# Arabidopsis thaliana LSU1-TAP pull-down compared with tag-only control in 10-day seedlings on full-sulfur medium

LSU1 is one of four Arabidopsis RESPONSE TO LOW SULFUR proteins, small coiled-coil hubs that link sulfur status to abiotic and biotic stress responses. Here, 10-day-old Col-0 seedlings constitutively expressing TAP-tagged LSU1 were grown on sulfur-sufficient medium, and tandem affinity purifications were compared with those from seedlings expressing the TAP tag alone.

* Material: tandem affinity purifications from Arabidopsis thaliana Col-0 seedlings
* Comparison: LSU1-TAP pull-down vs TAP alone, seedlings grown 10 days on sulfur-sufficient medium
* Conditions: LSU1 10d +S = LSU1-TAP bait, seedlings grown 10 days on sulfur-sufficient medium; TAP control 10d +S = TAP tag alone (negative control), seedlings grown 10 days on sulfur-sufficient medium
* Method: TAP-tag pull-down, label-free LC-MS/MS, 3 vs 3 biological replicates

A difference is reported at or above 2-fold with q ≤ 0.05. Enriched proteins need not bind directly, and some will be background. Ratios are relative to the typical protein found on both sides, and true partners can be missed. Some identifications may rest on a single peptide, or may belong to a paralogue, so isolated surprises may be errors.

Of 37 proteins compared, 1 was enriched.

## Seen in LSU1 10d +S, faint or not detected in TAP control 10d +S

| symbol | protein name | replicates detected |
| --- | --- | --- |
| LSU1 | Protein RESPONSE TO LOW SULFUR 1 | 3/3 |

The tagged LSU1 bait clearly exceeds the tag-only background. Its recovery is lower in these older seedlings than in 4-day seedlings, but it is overexpressed from a constitutive promoter in both.